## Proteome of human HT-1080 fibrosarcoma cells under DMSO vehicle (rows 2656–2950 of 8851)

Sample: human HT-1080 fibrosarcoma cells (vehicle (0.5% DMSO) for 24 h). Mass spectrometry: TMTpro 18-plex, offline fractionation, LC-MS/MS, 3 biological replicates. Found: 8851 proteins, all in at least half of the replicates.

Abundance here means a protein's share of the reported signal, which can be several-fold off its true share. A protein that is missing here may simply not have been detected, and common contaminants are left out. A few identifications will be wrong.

| rank | gene name | protein id | protein | share (ppm) |
| --- | --- | --- | --- | --- |
| 2656 | GTF2E1 | P29083 | General transcription factor IIE subunit 1 | 58 |
| 2657 | LPCAT2 | Q7L5N7 | Lysophosphatidylcholine acyltransferase 2 | 58 |
| 2658 | KIF14 | Q15058 | Kinesin-like protein KIF14 | 58 |
| 2659 | RRAGC | Q9HB90 | Ras-related GTP-binding protein C | 58 |
| 2660 | MDC1 | Q14676 | Mediator of DNA damage checkpoint protein 1 | 58 |
| 2661 | SOAT1 | P35610 | Sterol O-acyltransferase 1 | 58 |
| 2662 | ATE1 | A0A8I5KZ24 | Isoform of O95260, Arginyl-tRNA--protein transferase 1 | 58 |
| 2663 | MPHOSPH8 | Q99549 | M-phase phosphoprotein 8 | 57 |
| 2664 | PRIM1 | A0A5F9ZHB6 | Isoform of P49642, DNA primase | 57 |
| 2665 | PPM1F | P49593 | Protein phosphatase 1F | 57 |
| 2666 | OGFR | Q9NZT2 | Opioid growth factor receptor | 57 |
| 2667 | SRGAP2 | O75044 | SLIT-ROBO Rho GTPase-activating protein 2 | 57 |
| 2668 | AATF | Q9NY61 | Protein AATF | 57 |
| 2669 | SQSTM1 | Q13501 | Sequestosome-1 | 57 |
| 2670 | FAM91A1 | Q658Y4 | Protein FAM91A1 | 57 |
| 2671 | DICER1 | Q9UPY3 | Endoribonuclease Dicer | 57 |
| 2672 | DUSP12 | Q9UNI6 | Dual specificity protein phosphatase 12 | 57 |
| 2673 | RALB | P11234 | Ras-related protein Ral-B | 57 |
| 2674 | KDM2A | Q9Y2K7 | Lysine-specific demethylase 2A | 57 |
| 2675 | PPFIA1 | Q13136 | Liprin-alpha-1 | 57 |
| 2676 | EIF4E2 | O60573 | Eukaryotic translation initiation factor 4E type 2 | 57 |
| 2677 | THOC3 | Q96J01 | THO complex subunit 3 | 57 |
| 2678 | ERI1 | Q8IV48 | 3'-5' exoribonuclease 1 | 57 |
| 2679 | ALDH1B1 | P30837 | Aldehyde dehydrogenase X, mitochondrial | 57 |
| 2680 | NSA2 | O95478 | Ribosome biogenesis protein NSA2 homolog | 57 |
| 2681 | MFN2 | A0A6Q8PFJ4 | Isoform of O95140, Mitofusin 2 | 57 |
| 2682 | RUFY1 | Q96T51 | RUN and FYVE domain-containing protein 1 | 57 |
| 2683 | CRELD2 | Q6UXH1 | Protein disulfide isomerase CRELD2 | 57 |
| 2684 | CEMIP2 | Q9UHN6 | Cell surface hyaluronidase CEMIP2 | 57 |
| 2685 | AAK1 | A0A096LP25 | Isoform of Q2M2I8, AP2 associated kinase 1 | 57 |
| 2686 | STIM1 | G0XQ39 | Isoform of Q13586, STIM1L | 57 |
| 2687 | OSBPL3 | Q9H4L5 | Oxysterol-binding protein-related protein 3 | 57 |
| 2688 | AUP1 | Q9Y679 | Lipid droplet-regulating VLDL assembly factor AUP1 | 57 |
| 2689 | RAB5A | P20339 | Ras-related protein Rab-5A | 57 |
| 2690 | GMPPA | Q96IJ6 | Mannose-1-phosphate guanylyltransferase regulatory subunit alpha | 57 |
| 2691 | NXF1 | Q9UBU9 | Nuclear RNA export factor 1 | 57 |
| 2692 | ANAPC2 | Q9UJX6 | Anaphase-promoting complex subunit 2 | 57 |
| 2693 | LDLR | J3KMZ9 | Isoform of P01130, Low density lipoprotein receptor | 56 |
| 2694 | RAD18 | Q9NS91 | E3 ubiquitin-protein ligase RAD18 | 56 |
| 2695 | VPS45 | A0A8V8TMH2 | Isoform of Q9NRW7, Vacuolar protein sorting 45 homolog | 56 |
| 2696 | TPD52 | P55327 | Tumor protein D52 | 56 |
| 2697 | B2M | P61769 | Beta-2-microglobulin | 56 |
| 2698 | SLC4A1AP | Q9BWU0 | Kanadaptin | 56 |
| 2699 | ATAD2 | Q6PL18 | ATPase family AAA domain-containing protein 2 | 56 |
| 2700 | TSPO | P30536 | Translocator protein | 56 |
| 2701 | RALA | P11233 | Ras-related protein Ral-A | 56 |
| 2702 | CISD2 | Q8N5K1 | CDGSH iron-sulfur domain-containing protein 2 | 56 |
| 2703 | POLE3 | Q9NRF9 | DNA polymerase epsilon subunit 3 | 56 |
| 2704 | NUDT9 | Q9BW91 | ADP-ribose pyrophosphatase, mitochondrial | 56 |
| 2705 | WDFY1 | Q8IWB7 | WD repeat and FYVE domain-containing protein 1 | 56 |
| 2706 | OXA1L | J3KNA0 | Isoform of Q15070, OXA1L mitochondrial inner membrane protein | 56 |
| 2707 | JUNB | P17275 | Transcription factor JunB | 56 |
| 2708 | TRMT1L | Q7Z2T5 | tRNA (guanine(27)-N(2))-dimethyltransferase | 56 |
| 2709 | CNPY3 | Q9BT09 | Protein canopy homolog 3 | 56 |
| 2710 | ANK2 | A0A5F9ZHR8 | Isoform of Q01484, Ankyrin 2 | 56 |
| 2711 | CCDC93 | Q567U6 | Coiled-coil domain-containing protein 93 | 56 |
| 2712 | RABEP2 | Q9H5N1 | Rab GTPase-binding effector protein 2 | 56 |
| 2713 | MCU | Q8NE86 | Calcium uniporter protein, mitochondrial | 56 |
| 2714 | CCDC88A | Q3V6T2 | Girdin | 56 |
| 2715 | EDC3 | Q96F86 | Enhancer of mRNA-decapping protein 3 | 56 |
| 2716 | CNTNAP1 | P78357 | Contactin-associated protein 1 | 56 |
| 2717 | UBE2D1 | P51668 | Ubiquitin-conjugating enzyme E2 D1 | 56 |
| 2718 | AKR7A2 | O43488 | Aflatoxin B1 aldehyde reductase member 2 | 56 |
| 2719 | STAM2 | O75886 | Signal transducing adapter molecule 2 | 56 |
| 2720 | SPOUT1 | Q5T280 | 28S rRNA (uridine-N(3))-methyltransferase | 56 |
| 2721 | MED1 | Q15648 | Mediator of RNA polymerase II transcription subunit 1 | 56 |
| 2722 | PPWD1 | Q96BP3 | Peptidylprolyl isomerase domain and WD repeat-containing protein 1 | 55 |
| 2723 | PMS1 | P54277 | PMS1 protein homolog 1 | 55 |
| 2724 | EML4 | Q9HC35 | Echinoderm microtubule-associated protein-like 4 | 55 |
| 2725 | CDK7 | P50613 | Cyclin-dependent kinase 7 | 55 |
| 2726 | PTPRF | P10586 | Receptor-type tyrosine-protein phosphatase F | 55 |
| 2727 | LSM12 | Q3MHD2 | Protein LSM12 | 55 |
| 2728 | AK1 | Q5T9B7 | Isoform of P00568, Adenylate kinase isoenzyme 1 | 55 |
| 2729 | VIPAS39 | G3V4K3 | Isoform of Q9H9C1, Spermatogenesis-defective protein 39 homolog | 55 |
| 2730 | EED | A0A5F9ZI63 | Isoform of O75530, Embryonic ectoderm development | 55 |
| 2731 | MRPL22 | J3KQY1 | Isoform of Q9NWU5, 39S ribosomal protein L22, mitochondrial | 55 |
| 2732 | EIF1 | K7EM18 | Isoform of P41567, Eukaryotic translation initiation factor 1 | 55 |
| 2733 | CIAO1 | O76071 | Probable cytosolic iron-sulfur protein assembly protein CIAO1 | 55 |
| 2734 | PTGR3 | Q8N4Q0 | Prostaglandin reductase 3 | 55 |
| 2735 | ATL2 | Q8NHH9 | Atlastin-2 | 55 |
| 2736 | PARD3 | Q8TEW0 | Partitioning defective 3 homolog | 55 |
| 2737 | PI4K2A | Q9BTU6 | Phosphatidylinositol 4-kinase type 2-alpha | 55 |
| 2738 | CASP4 | P49662 | Caspase-4 | 55 |
| 2739 | TRAPPC5 | Q8IUR0 | Trafficking protein particle complex subunit 5 | 55 |
| 2740 | COL12A1 | Q99715 | Collagen alpha-1(XII) chain | 55 |
| 2741 | DNAJC16 | Q9Y2G8 | DnaJ homolog subfamily C member 16 | 55 |
| 2742 | USP34 | Q70CQ2 | Ubiquitin carboxyl-terminal hydrolase 34 | 55 |
| 2743 | ATP5MK | Q96IX5 | ATP synthase F(0) complex subunit k, mitochondrial | 55 |
| 2744 | PPP6R1 | Q9UPN7 | Serine/threonine-protein phosphatase 6 regulatory subunit 1 | 55 |
| 2745 | ACTR10 | Q9NZ32 | Actin-related protein 10 | 55 |
| 2746 | MRPL28 | Q13084 | Large ribosomal subunit protein bL28m | 55 |
| 2747 | ATP5MC3 | P48201 | ATP synthase F(0) complex subunit C3, mitochondrial | 55 |
| 2748 | LRCH3 | Q96II8 | DISP complex protein LRCH3 | 55 |
| 2749 | CUX1 | P39880 | Homeobox protein cut-like 1 | 55 |
| 2750 | NHP2 | Q9NX24 | H/ACA ribonucleoprotein complex subunit 2 | 54 |
| 2751 | EPS15L1 | Q9UBC2 | Epidermal growth factor receptor substrate 15-like 1 | 54 |
| 2752 | S100A2 | P29034 | Protein S100-A2 | 54 |
| 2753 | GHITM | Q9H3K2 | Growth hormone-inducible transmembrane protein | 54 |
| 2754 | TNIP1 | Q15025 | TNFAIP3-interacting protein 1 | 54 |
| 2755 | MED15 | Q96RN5 | Mediator of RNA polymerase II transcription subunit 15 | 54 |
| 2756 | MRPL44 | Q9H9J2 | Large ribosomal subunit protein mL44 | 54 |
| 2757 | TRIP10 | Q15642 | Cdc42-interacting protein 4 | 54 |
| 2758 | CCDC25 | Q86WR0 | Coiled-coil domain-containing protein 25 | 54 |
| 2759 | FIP1L1 | A0A994J6B4 | Isoform of Q6UN15, Pre-mRNA 3'-end-processing factor FIP1 | 54 |
| 2760 | DPY30 | Q9C005 | Protein dpy-30 homolog | 54 |
| 2761 | PRKAG1 | P54619 | 5'-AMP-activated protein kinase subunit gamma-1 | 54 |
| 2762 | UBAC2 | Q8NBM4 | Ubiquitin-associated domain-containing protein 2 | 54 |
| 2763 | PIK3C3 | Q8NEB9 | Phosphatidylinositol 3-kinase catalytic subunit type 3 | 54 |
| 2764 | EEFSEC | P57772 | Selenocysteine-specific elongation factor | 54 |
| 2765 | KIDINS220 | Q9ULH0 | Kinase D-interacting substrate of 220 kDa | 54 |
| 2766 | METTL5 | Q9NRN9 | rRNA N(6)-adenosine-methyltransferase METTL5 | 54 |
| 2767 | SCAF1 | Q9H7N4 | Splicing factor, arginine/serine-rich 19 | 54 |
| 2768 | PDXDC1 | Q6P996 | Pyridoxal-dependent decarboxylase domain-containing protein 1 | 54 |
| 2769 | FAR1 | Q8WVX9 | Fatty acyl-CoA reductase 1 | 54 |
| 2770 | DAZAP1 | Q96EP5 | DAZ-associated protein 1 | 54 |
| 2771 | TASOR | Q9UK61 | Protein TASOR | 54 |
| 2772 | BBX | Q8WY36 | HMG box transcription factor BBX | 54 |
| 2773 | RELCH | Q9P260 | RAB11-binding protein RELCH | 54 |
| 2774 | TRAM1 | Q15629 | Translocating chain-associated membrane protein 1 | 54 |
| 2775 | ZC3H14 | Q6PJT7 | Zinc finger CCCH domain-containing protein 14 | 54 |
| 2776 | ORC2 | Q13416 | Origin recognition complex subunit 2 | 53 |
| 2777 | CUL5 | Q93034 | Cullin-5 | 53 |
| 2778 | HACL1 | Q9UJ83 | 2-hydroxyacyl-CoA lyase 1 | 53 |
| 2779 | OXNAD1 | C9JLB7 | Isoform of Q96HP4, Oxidoreductase NAD binding domain containing 1 | 53 |
| 2780 | AGPAT5 | Q9NUQ2 | 1-acyl-sn-glycerol-3-phosphate acyltransferase epsilon | 53 |
| 2781 | SPR | P35270 | Sepiapterin reductase | 53 |
| 2782 | MSH3 | P20585 | DNA mismatch repair protein Msh3 | 53 |
| 2783 | SMPD1 | P17405 | Sphingomyelin phosphodiesterase | 53 |
| 2784 | GLRX5 | Q86SX6 | Glutaredoxin-related protein 5, mitochondrial | 53 |
| 2785 | ATP5F1D | P30049 | ATP synthase F(1) complex subunit delta, mitochondrial | 53 |
| 2786 | ADD2 | P35612 | Beta-adducin | 53 |
| 2787 | NTPCR | Q9BSD7 | Cancer-related nucleoside-triphosphatase | 53 |
| 2788 | ABCB10 | Q9NRK6 | ATP-binding cassette sub-family B member 10, mitochondrial | 53 |
| 2789 | EMC3 | Q9P0I2 | ER membrane protein complex subunit 3 | 53 |
| 2790 | PGP | A6NDG6 | Glycerol-3-phosphate phosphatase | 53 |
| 2791 | VKORC1 | Q9BQB6 | Vitamin K epoxide reductase complex subunit 1 | 53 |
| 2792 | HSDL1 | Q3SXM5 | Inactive hydroxysteroid dehydrogenase-like protein 1 | 53 |
| 2793 | PREB | Q9HCU5 | Guanine nucleotide-exchange factor SEC12 | 53 |
| 2794 | USP4 | Q13107 | Ubiquitin carboxyl-terminal hydrolase 4 | 53 |
| 2795 | HINT2 | Q9BX68 | Adenosine 5'-monophosphoramidase HINT2 | 53 |
| 2796 | PRIM2 | A0A5F9ZHU7 | Isoform of P49643, DNA primase large subunit | 53 |
| 2797 | NCS1 | P62166 | Neuronal calcium sensor 1 | 53 |
| 2798 | SLC33A1 | O00400 | Acetyl-coenzyme A transporter 1 | 53 |
| 2799 | PSME3IP1 | Q9GZU8 | PSME3-interacting protein | 53 |
| 2800 | THOC7 | Q6I9Y2 | THO complex subunit 7 | 53 |
| 2801 | DDI2 | Q5TDH0 | Protein DDI1 homolog 2 | 53 |
| 2802 | SLC7A11 | Q9UPY5 | Cystine/glutamate transporter | 53 |
| 2803 | UBE2T | Q9NPD8 | Ubiquitin-conjugating enzyme E2 T | 53 |
| 2804 | MICAL1 | Q8TDZ2 | [F-actin]-monooxygenase MICAL1 | 53 |
| 2805 | TBCE | Q15813 | Tubulin-specific chaperone E | 53 |
| 2806 | ECI2 | O75521 | Enoyl-CoA delta isomerase 2 | 53 |
| 2807 | ATOX1 | O00244 | Copper transport protein ATOX1 | 53 |
| 2808 | NDUFAB1 | O14561 | Acyl carrier protein, mitochondrial | 53 |
| 2809 | MTX2 | O75431 | Metaxin-2 | 52 |
| 2810 | ANKLE2 | Q86XL3 | Ankyrin repeat and LEM domain-containing protein 2 | 52 |
| 2811 | IGFBP7 | Q16270 | Insulin-like growth factor-binding protein 7 | 52 |
| 2812 | MICAL3 | Q7RTP6 | [F-actin]-monooxygenase MICAL3 | 52 |
| 2813 | BRAT1 | Q6PJG6 | Integrator complex assembly factor BRAT1 | 52 |
| 2814 | B3GAT3 | O94766 | Galactosylgalactosylxylosylprotein 3-beta-glucuronosyltransferase 3 | 52 |
| 2815 | CEP250 | Q9BV73 | Centrosome-associated protein CEP250 | 52 |
| 2816 | DYNLRB1 | Q9NP97 | Dynein light chain roadblock-type 1 | 52 |
| 2817 | CPPED1 | Q9BRF8 | Serine/threonine-protein phosphatase CPPED1 | 52 |
| 2818 | ANO10 | Q9NW15 | Anoctamin-10 | 52 |
| 2819 | DHX37 | Q8IY37 | Probable ATP-dependent RNA helicase DHX37 | 52 |
| 2820 | SETD2 | Q9BYW2 | Histone-lysine N-methyltransferase SETD2 | 52 |
| 2821 | UTP25 | Q68CQ4 | U3 small nucleolar RNA-associated protein 25 homolog | 52 |
| 2822 | NSRP1 | Q9H0G5 | Nuclear speckle splicing regulatory protein 1 | 52 |
| 2823 | MRRF | Q96E11 | Ribosome-recycling factor, mitochondrial | 52 |
| 2824 | ASMTL | O95671 | Probable bifunctional dTTP/UTP pyrophosphatase/methyltransferase protein | 52 |
| 2825 | PPIL2 | A0A7P0TB19 | Isoform of Q13356, RING-type E3 ubiquitin transferase | 52 |
| 2826 | LLGL1 | Q15334 | Lethal(2) giant larvae protein homolog 1 | 52 |
| 2827 | SMC5 | Q8IY18 | Structural maintenance of chromosomes protein 5 | 52 |
| 2828 | ARL2 | P36404 | ADP-ribosylation factor-like protein 2 | 52 |
| 2829 | NUBP2 | Q9Y5Y2 | Cytosolic Fe-S cluster assembly factor NUBP2 | 52 |
| 2830 | CCDC9B | Q6ZUT6 | Coiled-coil domain-containing protein 9B | 52 |
| 2831 | MYO9B | Q13459 | Unconventional myosin-IXb | 52 |
| 2832 | LRSAM1 | A0A6Q8PGB2 | Isoform of Q6UWE0, Leucine rich repeat and sterile alpha motif containing 1 | 52 |
| 2833 | DRAP1 | C9JCC6 | Isoform of Q14919, DR1 associated protein 1 | 52 |
| 2834 | NDUFS5 | O43920 | NADH dehydrogenase [ubiquinone] iron-sulfur protein 5 | 52 |
| 2835 | STAT6 | H0YJH6 | Isoform of P42226, Signal transducer and activator of transcription | 52 |
| 2836 | LRCH1 | Q9Y2L9 | Leucine-rich repeat and calponin homology domain-containing protein 1 | 52 |
| 2837 | TRAPPC12 | Q8WVT3 | Trafficking protein particle complex subunit 12 | 52 |
| 2838 | FNBP1L | Q5T0N5 | Formin-binding protein 1-like | 52 |
| 2839 | SZRD1 | Q7Z422 | SUZ RNA-binding domain-containing | 52 |
| 2840 | ERCC3 | P19447 | General transcription and DNA repair factor IIH helicase/translocase subunit XPB | 52 |
| 2841 | SNX12 | A0A087X0R6 | Isoform of Q9UMY4, Sorting nexin 12 | 52 |
| 2842 | WLS | Q5T9L3 | Protein wntless homolog | 52 |
| 2843 | GDAP1 | Q8TB36 | Ganglioside-induced differentiation-associated protein 1 | 52 |
| 2844 | IVNS1ABP | Q9Y6Y0 | Influenza virus NS1A-binding protein | 52 |
| 2845 | TMED4 | Q7Z7H5 | Transmembrane emp24 domain-containing protein 4 | 51 |
| 2846 | CEP55 | Q53EZ4 | Centrosomal protein of 55 kDa | 51 |
| 2847 | MORF4L2 | Q15014 | Mortality factor 4-like protein 2 | 51 |
| 2848 | TENM3 | Q9P273 | Teneurin-3 | 51 |
| 2849 | NT5C3A | Q9H0P0 | Cytosolic 5'-nucleotidase 3A | 51 |
| 2850 | SCO1 | O75880 | Protein SCO1 homolog, mitochondrial | 51 |
| 2851 | MORC2 | Q9Y6X9 | ATPase MORC2 | 51 |
| 2852 | UBAP2 | Q5T6F2 | Ubiquitin-associated protein 2 | 51 |
| 2853 | CHD2 | O14647 | Chromodomain-helicase-DNA-binding protein 2 | 51 |
| 2854 | MOB1A | Q9H8S9 | MOB kinase activator 1A | 51 |
| 2855 | MRPL11 | Q9Y3B7 | Large ribosomal subunit protein uL11m | 51 |
| 2856 | METTL3 | Q86U44 | N(6)-adenosine-methyltransferase catalytic subunit METTL3 | 51 |
| 2857 | LANCL2 | Q9NS86 | LanC-like protein 2 | 51 |
| 2858 | VPS52 | Q8N1B4 | Vacuolar protein sorting-associated protein 52 homolog | 51 |
| 2859 | FTH1 | P02794 | Ferritin heavy chain | 51 |
| 2860 | NDUFAF2 | Q8N183 | NADH dehydrogenase [ubiquinone] 1 alpha subcomplex assembly factor 2 | 51 |
| 2861 | HAX1 | O00165 | HCLS1-associated protein X-1 | 51 |
| 2862 | NCBP3 | Q53F19 | Nuclear cap-binding protein subunit 3 | 51 |
| 2863 | APIP | Q96GX9 | Methylthioribulose-1-phosphate dehydratase | 51 |
| 2864 | RAB32 | Q13637 | Ras-related protein Rab-32 | 51 |
| 2865 | NAA35 | Q5VZE5 | N-alpha-acetyltransferase 35, NatC auxiliary subunit | 51 |
| 2866 | PPP1R8 | Q12972 | Nuclear inhibitor of protein phosphatase 1 | 51 |
| 2867 | TOR1B | O14657 | Torsin-1B | 51 |
| 2868 | BABAM1 | Q9NWV8 | BRISC and BRCA1-A complex member 1 | 51 |
| 2869 | SAP30BP | Q9UHR5 | SAP30-binding protein | 51 |
| 2870 | CDC123 | O75794 | Translation initiation factor eIF2 assembly protein | 51 |
| 2871 | POLRMT | O00411 | DNA-directed RNA polymerase, mitochondrial | 51 |
| 2872 | INTS7 | Q9NVH2 | Integrator complex subunit 7 | 51 |
| 2873 | USE1 | Q9NZ43 | Vesicle transport protein USE1 | 51 |
| 2874 | USP25 | Q9UHP3 | Ubiquitin carboxyl-terminal hydrolase 25 | 51 |
| 2875 | PLK1 | P53350 | Serine/threonine-protein kinase PLK1 | 51 |
| 2876 | CCNB1 | P14635 | G2/mitotic-specific cyclin-B1 | 51 |
| 2877 | AKAP8L | Q9ULX6 | A-kinase anchor protein 8-like | 51 |
| 2878 | TXLNG | Q9NUQ3 | Gamma-taxilin | 51 |
| 2879 | COG7 | P83436 | Conserved oligomeric Golgi complex subunit 7 | 51 |
| 2880 | USP13 | Q92995 | Ubiquitin carboxyl-terminal hydrolase 13 | 51 |
| 2881 | CCDC22 | O60826 | Coiled-coil domain-containing protein 22 | 51 |
| 2882 | GALNT1 | Q10472 | Polypeptide N-acetylgalactosaminyltransferase 1 | 51 |
| 2883 | XPO4 | Q9C0E2 | Exportin-4 | 51 |
| 2884 | DCAF7 | P61962 | DDB1- and CUL4-associated factor 7 | 51 |
| 2885 | CRIM1 | Q9NZV1 | Cysteine-rich motor neuron 1 protein | 51 |
| 2886 | COMMD2 | Q86X83 | COMM domain-containing protein 2 | 51 |
| 2887 | MRPS30 | Q9NP92 | Large ribosomal subunit protein mL65 | 50 |
| 2888 | PNPLA6 | Q8IY17 | Patatin-like phospholipase domain-containing protein 6 | 50 |
| 2889 | DDX3Y | O15523 | ATP-dependent RNA helicase DDX3Y | 50 |
| 2890 | KIF1B | A0A8Q3WLB2 | Isoform of O60333, Kinesin family member 1B | 50 |
| 2891 | MRPS7 | J3QLS3 | Isoform of Q9Y2R9, Mitochondrial ribosomal protein S7 | 50 |
| 2892 | GBP2 | P32456 | Guanylate-binding protein 2 | 50 |
| 2893 | MINPP1 | Q9UNW1 | Multiple inositol polyphosphate phosphatase 1 | 50 |
| 2894 | ARMC1 | Q9NVT9 | Armadillo repeat-containing protein 1 | 50 |
| 2895 | SF3B4 | Q15427 | Splicing factor 3B subunit 4 | 50 |
| 2896 | ADAM17 | P78536 | Disintegrin and metalloproteinase domain-containing protein 17 | 50 |
| 2897 | PRPSAP1 | Q14558 | Phosphoribosyl pyrophosphate synthase-associated protein 1 | 50 |
| 2898 | IL1RAP | Q9NPH3 | Interleukin-1 receptor accessory protein | 50 |
| 2899 | ITPRIP | Q8IWB1 | Inositol 1,4,5-trisphosphate receptor-interacting protein | 50 |
| 2900 | TMED5 | Q9Y3A6 | Transmembrane emp24 domain-containing protein 5 | 50 |
| 2901 | EFL1 | Q7Z2Z2 | Elongation factor-like GTPase 1 | 50 |
| 2902 | DIS3L2 | Q8IYB7 | DIS3-like exonuclease 2 | 50 |
| 2903 | ADD1 | A0A804HL01 | Isoform of P35611, Adducin 1 | 50 |
| 2904 | LARS2 | Q15031 | Leucine--tRNA ligase, mitochondrial | 50 |
| 2905 | TASOR2 | A0A8V8TMN1 | Isoform of Q5VWN6, Transcription activation suppressor family member 2 | 50 |
| 2906 | DNAJB4 | Q9UDY4 | DnaJ homolog subfamily B member 4 | 50 |
| 2907 | GOLGA1 | Q92805 | Golgin subfamily A member 1 | 50 |
| 2908 | PRKACA | P17612 | cAMP-dependent protein kinase catalytic subunit alpha | 50 |
| 2909 | PRPF38A | Q8NAV1 | Pre-mRNA-splicing factor 38A | 50 |
| 2910 | FAM162A | A0A8I5KUL7 | Isoform of Q96A26, Family with sequence similarity 162 member A | 50 |
| 2911 | POLDIP3 | F6VRR5 | Isoform of Q9BY77, DNA polymerase delta interacting protein 3 | 50 |
| 2912 | WDR48 | Q8TAF3 | WD repeat-containing protein 48 | 50 |
| 2913 | HMGN3 | Q15651 | High mobility group nucleosome-binding domain-containing protein 3 | 50 |
| 2914 | SMARCD2 | Q92925 | SWI/SNF-related matrix-associated actin-dependent regulator of chromatin subfamily D member 2 | 50 |
| 2915 | VPS25 | Q9BRG1 | Vacuolar protein-sorting-associated protein 25 | 50 |
| 2916 | AFAP1 | Q8N556 | Actin filament-associated protein 1 | 50 |
| 2917 | GPHN | Q9NQX3 | Gephyrin | 50 |
| 2918 | SMARCA2 | P51531 | SWI/SNF-related matrix-associated actin-dependent regulator of chromatin subfamily A member 2 | 50 |
| 2919 | ADPGK | Q9BRR6 | ADP-dependent glucokinase | 50 |
| 2920 | GPATCH8 | Q9UKJ3 | G patch domain-containing protein 8 | 50 |
| 2921 | GATAD2A | Q86YP4 | Transcriptional repressor p66-alpha | 50 |
| 2922 | SLC1A4 | P43007 | Neutral amino acid transporter A | 50 |
| 2923 | PXK | Q7Z7A4 | PX domain-containing protein kinase-like protein | 50 |
| 2924 | DDX19A | J3QRH0 | Isoform of Q9NUU7, DEAD-box helicase 19A | 49 |
| 2925 | ZNFX1 | Q9P2E3 | NFX1-type zinc finger-containing protein 1 | 49 |
| 2926 | PHAX | Q9H814 | Phosphorylated adapter RNA export protein | 49 |
| 2927 | OCRL | Q01968 | Inositol polyphosphate 5-phosphatase OCRL | 49 |
| 2928 | VCP | A0A7P0T8Q5 | Isoform of P55072, Transitional endoplasmic reticulum ATPase | 49 |
| 2929 | WDR44 | Q5JSH3 | WD repeat-containing protein 44 | 49 |
| 2930 | MXRA7 | P84157 | Matrix-remodeling-associated protein 7 | 49 |
| 2931 | APOL2 | Q9BQE5 | Apolipoprotein L2 | 49 |
| 2932 | TMEM41A | Q96HV5 | Transmembrane protein 41A | 49 |
| 2933 | SRCAP | Q6ZRS2 | Helicase SRCAP | 49 |
| 2934 | MFN1 | Q8IWA4 | Mitofusin-1 | 49 |
| 2935 | FAHD1 | Q6P587 | Oxaloacetate tautomerase FAHD1, mitochondrial | 49 |
| 2936 | SCAF4 | O95104 | SR-related and CTD-associated factor 4 | 49 |
| 2937 | MBD3 | O95983 | Methyl-CpG-binding domain protein 3 | 49 |
| 2938 | CD47 | Q08722 | Leukocyte surface antigen CD47 | 49 |
| 2939 | ECD | O95905 | Protein ecdysoneless homolog | 49 |
| 2940 | RTN1 | Q16799 | Reticulon-1 | 49 |
| 2941 | LSM2 | Q9Y333 | U6 snRNA-associated Sm-like protein LSm2 | 49 |
| 2942 | NACC1 | Q96RE7 | Nucleus accumbens-associated protein 1 | 49 |
| 2943 | POC1B-GALNT4 | F8VUJ3 | POC1B-GALNT4 readthrough, Polypeptide N-acetylgalactosaminyltransferase | 49 |
| 2944 | CARD19 | Q96LW7 | Caspase recruitment domain-containing protein 19 | 49 |
| 2945 | DDX31 | Q9H8H2 | ATP-dependent DNA helicase DDX31 | 49 |
| 2946 | SFSWAP | Q12872 | Splicing factor, suppressor of white-apricot homolog | 49 |
| 2947 | CD58 | P19256 | Lymphocyte function-associated antigen 3 | 49 |
| 2948 | DAB2 | P98082 | Disabled homolog 2 | 49 |
| 2949 | TK1 | P04183 | Thymidine kinase, cytosolic | 49 |
| 2950 | FBLIM1 | Q8WUP2 | Filamin-binding LIM protein 1 | 49 |